## 4-Aminophenol

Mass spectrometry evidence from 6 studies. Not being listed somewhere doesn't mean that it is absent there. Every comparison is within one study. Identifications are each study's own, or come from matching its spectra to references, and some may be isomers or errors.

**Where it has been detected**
- jejunum lumen (Homo sapiens)  1 study
- blood serum (Homo sapiens)  1 study
- liver (Macaca fascicularis)  1 study
- hepatic portal vein serum (Macaca fascicularis)  1 study
- urine (Mus musculus)  1 study
- urine (Mus musculus with Bacteroides thetaiotaomicron with Collinsella aerofaciens with Eubacterium rectale with Parabacteroides distasonis with Edwardsiella tarda)  1 study
- urine (Mus musculus with Bacteroides thetaiotaomicron with Collinsella aerofaciens with Eubacterium rectale with Parabacteroides distasonis with Edwardsiella tarda with Clostridium sporogenes)  1 study
- urine (Mus musculus with Bacteroides thetaiotaomicron)  1 study
- urine (Mus musculus with Clostridium sporogenes)  1 study
- small intestine lumen (microbial community with Homo sapiens)  1 study
- stool (microbial community with Homo sapiens)  1 study

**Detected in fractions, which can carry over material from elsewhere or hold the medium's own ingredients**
- reactor water, culture medium (microbial community)  1 study